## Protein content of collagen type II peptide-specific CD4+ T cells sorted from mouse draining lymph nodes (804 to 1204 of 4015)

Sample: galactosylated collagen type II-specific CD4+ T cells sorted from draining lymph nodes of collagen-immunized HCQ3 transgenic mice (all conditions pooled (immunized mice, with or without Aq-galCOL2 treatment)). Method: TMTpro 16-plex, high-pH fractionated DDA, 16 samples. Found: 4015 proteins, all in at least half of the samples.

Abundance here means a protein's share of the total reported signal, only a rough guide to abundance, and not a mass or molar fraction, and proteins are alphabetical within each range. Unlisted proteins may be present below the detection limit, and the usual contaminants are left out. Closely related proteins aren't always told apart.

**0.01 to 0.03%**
gene	protein_name
Abce1	ATP-binding cassette sub-family E member 1
Ablim1	Actin-binding LIM protein 1
Acap1	Arf-GAP with coiled-coil, ANK repeat and PH domain-containing protein 1
Acot2/Acot1	Acyl-coenzyme A thioesterase 2, mitochondrial
Acot7	Cytosolic acyl coenzyme A thioester hydrolase
Acot9/Acot10	Acyl-coenzyme A thioesterase 9, mitochondrial
Acsf2	Medium-chain acyl-CoA ligase ACSF2, mitochondrial
Actl6a	Actin-like protein 6A
Adprh	ADP-ribosylhydrolase ARH1
Adsl	Adenylosuccinate lyase
Ahcyl2	Putative adenosylhomocysteinase 3
Aifm1	Apoptosis-inducing factor 1, mitochondrial
Aimp1	Aminoacyl tRNA synthase complex-interacting multifunctional protein 1
Aip	AH receptor-interacting protein
Akap8	A-kinase anchor protein 8
Akr1a1	Aldo-keto reductase family 1 member A1
Akr1b10	aldose reductase
Anxa1	Annexin A1
Anxa11	Annexin A11
Anxa7	Annexin A7
Ap1m1	AP-1 complex subunit mu-1
Ap2b1	AP-2 complex subunit beta
Ap2m1	AP-2 complex subunit mu
Apeh	Acylamino-acid-releasing enzyme
Apex1	DNA repair nuclease/redox regulator APEX1
Aqr	RNA helicase aquarius
Arcn1	Coatomer subunit delta
Arf1/Arf3/Arf2	ADP-ribosylation factor 1
Arglu1	Arginine and glutamate-rich protein 1
Arhgap1	Rho GTPase-activating protein 1
Arhgap25	Rho GTPase-activating protein 25
Arhgap4	Rho GTPase activating protein 4
Asl	Argininosuccinate lyase
Atp1b3	Sodium/potassium-transporting ATPase subunit beta-3
Atp5f1c	ATP synthase F(1) complex subunit gamma, mitochondrial
Atp5if1	ATPase inhibitor, mitochondrial
Atp6v1b2	V-type proton ATPase subunit B, brain isoform
Atxn2l	Ataxin-2-like protein
B4galnt1	Beta-1,4 N-acetylgalactosaminyltransferase 1
Bcat2	Branched-chain-amino-acid aminotransferase, mitochondrial
Blvra	Biliverdin reductase A
Brd4	Bromodomain-containing protein 4
Bub3	Mitotic checkpoint protein BUB3
Cab39	Calcium-binding protein 39
Capg	Macrophage-capping protein
Capns1	Calpain small subunit 1
Casp1	Caspase-1
Cbx1	Chromobox protein homolog 1
Cc2d1b	Coiled-coil and C2 domain-containing protein 1B
Ccdc88b	Coiled-coil domain-containing protein 88B
Ccnt1	Cyclin-T1
Cd247	T-cell surface glycoprotein CD3 zeta chain
Cd5	T-cell surface glycoprotein CD5
Cdk11b	Cyclin-dependent kinase 11B
Chdh	Choline dehydrogenase, mitochondrial
Chmp1b1	Charged multivesicular body protein 1B1
Chordc1	Cysteine and histidine-rich domain-containing protein 1
Cisd1	CDGSH iron-sulfur domain-containing protein 1
Cisd2	CDGSH iron-sulfur domain-containing protein 2
Ckb	Creatine kinase B-type
Clint1	Clathrin interactor 1
Cmpk1	UMP-CMP kinase
Cmtr1	Cap-specific mRNA (nucleoside-2'-O-)-methyltransferase 1
Cnbp	CCHC-type zinc finger nucleic acid binding protein
Cnot1	CCR4-NOT transcription complex subunit 1
Colec11	Collectin-11
Cops4	COP9 signalosome complex subunit 4
Cox6b1	Cytochrome c oxidase subunit 6B1
Cox7b	Cytochrome c oxidase subunit 7B, mitochondrial
Cpne1	Copine-1
Csde1	Cold shock domain-containing protein E1
Cst3	Cystatin-C
Cstf2	Cleavage stimulation factor subunit 2
Cstf3	Cleavage stimulation factor subunit 3
Ctbp1	C-terminal-binding protein 1
Ctnnbl1	Beta-catenin-like protein 1
Ctps2	CTP synthase 2
Ctsd	Cathepsin D
Cul1	Cullin-1
Cul4b	Cullin-4B
Cyc1	Cytochrome c1, heme protein, mitochondrial
Cycs	Cytochrome c, somatic
D8Ertd738e	Leydig cell tumor 10 kDa protein homolog
Dap	Death-associated protein 1
Dap3	Small ribosomal subunit protein mS29
Dctn2	Dynactin subunit 2
Ddx39b	Spliceosome RNA helicase Ddx39b
Ddx42	ATP-dependent RNA helicase DDX42
Ddx6	Probable ATP-dependent RNA helicase DDX6
Decr1	2,4-dienoyl-CoA reductase [(3E)-enoyl-CoA-producing], mitochondrial
Def6	Differentially expressed in FDCP 6
Dgkz	Diacylglycerol kinase zeta
Dhfr	Dihydrofolate reductase
Dido1	Death-inducer obliterator 1
Dis3	Exosome complex exonuclease RRP44
Dlat	Dihydrolipoyllysine-residue acetyltransferase component of pyruvate dehydrogenase complex, mitochondrial
Dnajc3	DnaJ homolog subfamily C member 3
Dnmt3a	DNA (cytosine-5)-methyltransferase 3A
Dnpep	Aspartyl aminopeptidase
Dnttip2	Deoxynucleotidyltransferase terminal-interacting protein 2
Dock10	Dedicator of cytokinesis protein 10
Echs1	Enoyl-CoA hydratase, mitochondrial
Eea1	Early endosome antigen 1
Eef1b	Elongation factor 1-beta
Eefsec	Selenocysteine-specific elongation factor
Ehd3	EH domain-containing protein 3
Eif2a	Eukaryotic translation initiation factor 2A
Eif3e	Eukaryotic translation initiation factor 3 subunit E
Eif3f	Eukaryotic translation initiation factor 3 subunit F
Eif3g	Eukaryotic translation initiation factor 3 subunit G
Eif3i	Eukaryotic translation initiation factor 3 subunit I
Eif3k	Eukaryotic translation initiation factor 3 subunit K
Eif3l	Eukaryotic translation initiation factor 3 subunit L
Eif3m	Eukaryotic translation initiation factor 3 subunit M
Eif4e	Eukaryotic translation initiation factor 4E
Eif4h	Eukaryotic translation initiation factor 4H
Eif5	Eukaryotic translation initiation factor 5
Emd	Emerin
Eno3	Beta-enolase
Epb41	Protein 4.1
Ero1a	ERO1-like protein alpha
Erp29	Endoplasmic reticulum resident protein 29
Erp44	Endoplasmic reticulum resident protein 44
Fis1	Mitochondrial fission 1 protein
Fkbp3	Peptidyl-prolyl cis-trans isomerase FKBP3
Flii	Protein flightless-1 homolog
Fth1	Ferritin heavy chain
Ftl1	Ferritin light chain 1
Galk1	Galactokinase
Gatad2a	Transcriptional repressor p66 alpha
Gatd3	Glutamine amidotransferase-like class 1 domain-containing protein 3, mitochondrial
Gbp6	Guanylate-binding protein 6
Gcn1	Stalled ribosome sensor GCN1
Gimap1	GTPase IMAP family member 1
Gimap9	GTPase IMAP family member 9
Glmn	Glomulin
Glrx	Glutaredoxin-1
Glyr1	Cytokine-like nuclear factor N-PAC
Gm2a	Ganglioside GM2 activator
Gmds	GDP-mannose 4,6 dehydratase
Gmfb	Glia maturation factor beta
Gnpda1	Glucosamine-6-phosphate deaminase 1
Gpd1l	Glycerol-3-phosphate dehydrogenase 1-like protein
Gpx4	Phospholipid hydroperoxide glutathione peroxidase GPX4
Grap2	GRB2-related adaptor protein 2
Grk2	Beta-adrenergic receptor kinase 1
Gtf2f2	General transcription factor IIF subunit 2
Gtpbp1	GTP-binding protein 1
H1-4	Histone H1.4
H2-D1	H-2 class I histocompatibility antigen, D-B alpha chain
H2az2/H2az1	Histone H2A.V
Hars1	Histidine--tRNA ligase, cytoplasmic
Heatr1	HEAT repeat-containing protein 1
Hibch	3-hydroxyisobutyryl-CoA hydrolase, mitochondrial
Hmgn5	High mobility group nucleosome-binding domain-containing protein 5
Hnrnph2	Heterogeneous nuclear ribonucleoprotein H2
Hpcal1/Hpca	Hippocalcin-like protein 1
Hsd17b12	Very-long-chain 3-oxoacyl-CoA reductase
Hsdl1	Inactive hydroxysteroid dehydrogenase-like protein 1
Hspa1a/Hspa1b	Heat shock 70 kDa protein 1A
Htatsf1	17S U2 SnRNP complex component HTATSF1
Huwe1	E3 ubiquitin-protein ligase HUWE1
Idh3b	Isocitrate dehydrogenase
Igtp	Immunity-related GTPase family M protein 3
Impdh2	Inosine-5'-monophosphate dehydrogenase 2
Ipo7	Importin-7
Iqgap2	Ras GTPase-activating-like protein IQGAP2
Isg20l2	Interferon-stimulated 20 kDa exonuclease-like 2
Isoc2a	Isochorismatase domain-containing protein 2A
Isyna1	Inositol-3-phosphate synthase 1
Itpr2	Inositol 1,4,5-trisphosphate-gated calcium channel ITPR2
Khdrbs1	KH domain-containing, RNA-binding, signal transduction-associated protein 1
Kif5b	Kinesin-1 heavy chain
Kpna3	Importin subunit alpha-4
Ksr1	Kinase suppressor of Ras 1
Larp7	La-related protein 7
Lars1	Leucine--tRNA ligase, cytoplasmic
Lcp2	Lymphocyte cytosolic protein 2
Ldhb	L-lactate dehydrogenase B chain
Lonp1	Lon protease homolog, mitochondrial
Lrba	Lipopolysaccharide-responsive and beige-like anchor protein
Lrrc47	Leucine-rich repeat-containing protein 47
Magoh/Magohb	Protein mago nashi homolog
Manba	Beta-mannosidase
Mapk1	Mitogen-activated protein kinase 1
Mapre1	Microtubule-associated protein RP/EB family member 1
Mars1	Methionine--tRNA ligase, cytoplasmic
Mbd2	Methyl-CpG-binding domain protein 2
Mesd	LRP chaperone MESD
Mettl26	Methyltransferase-like 26
Mfap1b/Mfap1a	Microfibrillar-associated protein 1B
Mical1	[F-actin]-monooxygenase MICAL1
Micos13	MICOS complex subunit MIC13
Mpg	DNA-3-methyladenine glycosylase
Mpst	3-mercaptopyruvate sulfurtransferase
Msh2	DNA mismatch repair protein Msh2
Mta1	Metastasis-associated protein MTA1
Mtco2	Cytochrome c oxidase subunit 2
Mthfd2	Bifunctional methylenetetrahydrofolate dehydrogenase/cyclohydrolase, mitochondrial
Myo9b	Unconventional myosin-IXb
Naca	Nascent polypeptide-associated complex subunit alpha
Nars1	Asparagine--tRNA ligase, cytoplasmic
Nasp	Nuclear autoantigenic sperm protein
Naxe	NAD(P)H-hydrate epimerase
Ncapd2	Condensin complex subunit 1
Ncor1	Nuclear receptor corepressor 1
Ndufa2	NADH dehydrogenase [ubiquinone] 1 alpha subcomplex subunit 2
Ndufa4	Cytochrome c oxidase subunit NDUFA4
Ndufa7	NADH dehydrogenase [ubiquinone] 1 alpha subcomplex subunit 7
Ndufa9	NADH dehydrogenase [ubiquinone] 1 alpha subcomplex subunit 9, mitochondrial
Ndufc2	NADH dehydrogenase [ubiquinone] 1 subunit C2
Ndufs2	NADH dehydrogenase [ubiquinone] iron-sulfur protein 2, mitochondrial
Ndufv1	NADH dehydrogenase [ubiquinone] flavoprotein 1, mitochondrial
Nfkb1	Nuclear factor NF-kappa-B p105 subunit
Nipsnap2	Protein NipSnap homolog 2
Nit2	Omega-amidase NIT2
Nnt	NAD(P) transhydrogenase, mitochondrial
Nop10	H/ACA ribonucleoprotein complex subunit 3
Npc2	NPC intracellular cholesterol transporter 2
Nsfl1c	NSFL1 cofactor p47
Nub1	NEDD8 ultimate buster 1
Nudc	Nuclear migration protein nudC
Nudt21	Cleavage and polyadenylation specificity factor subunit 5
Nup107	Nuclear pore complex protein Nup107
Nup153	Nuclear pore complex protein Nup153
Nup214	Nuclear pore complex protein Nup214
Nup50	Nuclear pore complex protein Nup50
Nup85	Nuclear pore complex protein Nup85
Nutf2	Nuclear transport factor 2
Nxf1	Nuclear RNA export factor 1
Oat	Ornithine aminotransferase, mitochondrial
Ociad1	OCIA domain-containing protein 1
Ogt	UDP-N-acetylglucosamine--peptide N-acetylglucosaminyltransferase 110 kDa subunit
Opa1	Dynamin-like GTPase OPA1, mitochondrial
Osgep	tRNA N6-adenosine threonylcarbamoyltransferase
Oxsr1	Serine/threonine-protein kinase OSR1
Pacsin1	Protein kinase C and casein kinase substrate in neurons protein 1
Paics	Bifunctional phosphoribosylaminoimidazole carboxylase/phosphoribosylaminoimidazole succinocarboxamide synthetase
Pak1ip1	p21-activated protein kinase-interacting protein 1
Pbrm1	Protein polybromo-1
Pcbp2	Poly(rC) binding protein 2
Pcnt	Pericentrin
Pdcd10	Programmed cell death protein 10
Pdk3	[Pyruvate dehydrogenase (acetyl-transferring)] kinase isozyme 3, mitochondrial
Pebp1	Phosphatidylethanolamine-binding protein 1
Pfdn2	Prefoldin subunit 2
Pgls	6-phosphogluconolactonase
Pgm1	Phosphoglucomutase-1
Pgm2	Phosphopentomutase
Plaa	Phospholipase A-2-activating protein
Plcg1	1-phosphatidylinositol 4,5-bisphosphate phosphodiesterase gamma-1
Pmm2	Phosphomannomutase 2
Pmpca	Mitochondrial-processing peptidase subunit alpha
Pnkp	Bifunctional polynucleotide phosphatase/kinase
Ppil1	Peptidyl-prolyl cis-trans isomerase-like 1
Ppil4	Peptidyl-prolyl cis-trans isomerase-like 4
Ppm1g	Protein phosphatase 1G
Ppp1r12a	Protein phosphatase 1 regulatory subunit 12A
Ppp1r7	Protein phosphatase 1 regulatory subunit 7
Ppp2ca	Serine/threonine-protein phosphatase 2A catalytic subunit alpha isoform
Ppp4r3a	Serine/threonine-protein phosphatase 4 regulatory subunit 3A
Prdx4	Peroxiredoxin-4
Prpf3	U4/U6 small nuclear ribonucleoprotein Prp3
Prpf31	U4/U6 small nuclear ribonucleoprotein Prp31
Prpf38b	Pre-mRNA-splicing factor 38B
Prpf4	U4/U6 small nuclear ribonucleoprotein Prp4
Prrc2c	Protein PRRC2C
Psmb10	Proteasome subunit beta type-10
Psmb9	Proteasome subunit beta type-9
Psmc1	26S proteasome regulatory subunit 4
Psmd14	26S proteasome non-ATPase regulatory subunit 14
Psmd5	26S proteasome non-ATPase regulatory subunit 5
Psmd6	26S proteasome non-ATPase regulatory subunit 6
Psmd7	26S proteasome non-ATPase regulatory subunit 7
Ptbp3	Polypyrimidine tract-binding protein 3
Ptma	Prothymosin alpha
Ptpn1	Tyrosine-protein phosphatase non-receptor type 1
Pycr3	Pyrroline-5-carboxylate reductase 3
Qdpr	Dihydropteridine reductase
QNG1	Queuosine 5'-phosphate N-glycosylase/hydrolase
Rab10	Ras-related protein Rab-10
Rab18	Ras-related protein Rab-18
Rab27a	Ras-related protein Rab-27A
Rab5c	Ras-related protein Rab-5C
Rad23a	UV excision repair protein RAD23 homolog A
Rap1gds1	Rap1 GTPase-GDP dissociation stimulator 1
Rbm10	RNA-binding protein 10
Rbm12	RNA-binding protein 12
Rbm17	Splicing factor 45
Rbm22	Pre-mRNA-splicing factor RBM22
Rcc1	Regulator of chromosome condensation
Rcl1	RNA 3'-terminal phosphate cyclase-like protein
Rel	Proto-oncogene c-Rel
Rigi	Antiviral innate immune response receptor RIG-I
Rnf40	E3 ubiquitin-protein ligase BRE1B
Rnpep	Aminopeptidase B
Rock1	Rho-associated protein kinase 1
Rpl13	Large ribosomal subunit protein eL13
Rpl29	Large ribosomal subunit protein eL29
Rpl30	Large ribosomal subunit protein eL30
Rpl34	Large ribosomal subunit protein eL34
Rpl37a	Large ribosomal subunit protein eL43
Rpn2	Dolichyl-diphosphooligosaccharide--protein glycosyltransferase subunit 2
Rprd2	Regulation of nuclear pre-mRNA domain-containing protein 2
Rps21	Small ribosomal subunit protein eS21
Rps6	Small ribosomal subunit protein eS6
Rps6ka3	Ribosomal protein S6 kinase alpha-3
Rragc	Ras-related GTP-binding protein C
Rrm1	Ribonucleoside-diphosphate reductase large subunit
RTRAF	RNA transcription, translation and transport factor protein
S100a13	Protein S100-A13
S100a4	Protein S100-A4
Sbds	Ribosome maturation protein SBDS
Scp2	Sterol carrier protein 2
Sec11a	Signal peptidase complex catalytic subunit SEC11A
Sec24c	SEC24 homolog C, COPII coat complex component
Sec31a	Protein transport protein Sec31A
Selenof	Selenoprotein F
Serpinb1a	Leukocyte elastase inhibitor A
Sf3a2	Splicing factor 3A subunit 2
Sf3a3	Splicing factor 3A subunit 3
Sgpl1	Sphingosine-1-phosphate lyase 1
Sh3bgrl	Adapter Sh3bgrl
Sh3gl1	Endophilin-A2
Sin3a	Paired amphipathic helix protein Sin3a
Slc25a13	Electrogenic aspartate/glutamate antiporter SLC25A13, mitochondrial
Slc25a20	Mitochondrial carnitine/acylcarnitine carrier protein
Smarcd2	SWI/SNF-related matrix-associated actin-dependent regulator of chromatin subfamily D member 2
Smarce1	SWI/SNF-related matrix-associated actin-dependent regulator of chromatin subfamily E member 1
Smc2	Structural maintenance of chromosomes protein 2
Smc4	Structural maintenance of chromosomes protein 4
Snrnp40	U5 small nuclear ribonucleoprotein 40 kDa protein
Snw1	SNW domain-containing protein 1
Snx2	Sorting nexin-2
Spcs3	Signal peptidase complex subunit 3
Spr	Sepiapterin reductase
Sri	Sorcin
Srm	Spermidine synthase
Srp54	Signal recognition particle subunit SRP54
Srp68	Signal recognition particle subunit SRP68
Srp72	Signal recognition particle subunit SRP72
Srsf10	Serine/arginine-rich splicing factor 10
Ssr3	Translocon-associated protein subunit gamma
Stag2	Cohesin subunit SA-2
Stat3	Signal transducer and activator of transcription 3
Sting1	Stimulator of interferon genes protein
Stmn1	Stathmin
Strap	Serine-threonine kinase receptor-associated protein
Strn	Striatin
Stxbp2	Syntaxin-binding protein 2
Sugt1	Protein SGT1 homolog
Sumo1	Small ubiquitin-related modifier 1
Syne2	Nesprin-2
Tardbp	TAR DNA-binding protein 43
Tbl1xr1	F-box-like/WD repeat-containing protein TBL1XR1
Tcea1	Transcription elongation factor A protein 1
Timm44	Mitochondrial import inner membrane translocase subunit TIM44
Tmem43	Transmembrane protein 43
Tmod3	Tropomodulin-3
Tmsb10/Tmsb4x	Thymosin beta-10
Tmx1	Thioredoxin-related transmembrane protein 1
Tnfaip8l2	Tumor necrosis factor alpha-induced protein 8-like protein 2
Tomm34	Mitochondrial import receptor subunit TOM34
Tor1aip1	Torsin-1A-interacting protein 1
Tp53bp1	TP53-binding protein 1
Tpm3-rs7	Tropomyosin 3, related sequence 7
Tpm4	Tropomyosin alpha-4 chain
Trap1	Heat shock protein 75 kDa, mitochondrial
Trip12	E3 ubiquitin-protein ligase TRIP12
Tsn	Translin
Ttll12	Tubulin--tyrosine ligase-like protein 12
Txnl1	Thioredoxin-like protein 1
Txnrd1	Thioredoxin reductase 1, cytoplasmic
U2af2	Splicing factor U2AF 65 kDa subunit
Uba6	Ubiquitin-like modifier-activating enzyme 6
Uba7	Ubiquitin-like modifier-activating enzyme 7
Ubxn7	UBX domain-containing protein 7
Uchl3/Uchl4	Ubiquitin carboxyl-terminal hydrolase isozyme L3
Upf1	Regulator of nonsense transcripts 1
Uqcrq	Cytochrome b-c1 complex subunit 8
Usp14	Ubiquitin carboxyl-terminal hydrolase 14
Vasp	Vasodilator-stimulated phosphoprotein
Vcl	Vinculin
Vps29	Vacuolar protein sorting-associated protein 29
Vps35	Vacuolar protein sorting-associated protein 35
Vrk3	Serine/threonine-protein kinase VRK3
Vwa5a	von Willebrand factor A domain-containing protein 5A
Wapl	Wings apart-like protein homolog
Wars1	Tryptophan--tRNA ligase, cytoplasmic
Was	Actin nucleation-promoting factor WAS
Wdr12	Ribosome biogenesis protein WDR12
Xrcc5	X-ray repair cross-complementing protein 5
Xrn2	5'-3' exoribonuclease 2
Ywhab	14-3-3 protein beta/alpha
Ywhaq	14-3-3 protein theta
Yy1/Yy2	Transcriptional repressor protein YY1
Zc3h11a	Zinc finger CCCH domain-containing protein 11A
Zc3h15	Zinc finger CCCH domain-containing protein 15
Zc3h18	Zinc finger CCCH domain-containing protein 18
Zfr	Zinc finger RNA-binding protein
Znf638	Zinc finger protein 638